Title: Rhodobacter capsulatus hydrogenase large subunit (hupB)

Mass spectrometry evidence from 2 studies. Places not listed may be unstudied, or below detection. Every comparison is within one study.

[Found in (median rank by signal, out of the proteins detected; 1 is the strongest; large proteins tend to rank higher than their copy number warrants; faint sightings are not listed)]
- cultured cells  no. 330 of 1300 (2 studies, 270 to 380)

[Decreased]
- Rhodobacter capsulatus cells grown phototrophically in RCV minimal medium with serine; nifA1 nifA2 double deletion vs wild type, no molybdate: 2.4x (n=3)
- Rhodobacter capsulatus cells grown phototrophically in RCV minimal medium with serine; nifA1 nifA2 double deletion vs wild type, with 10 µM molybdate: 2.8x (n=3)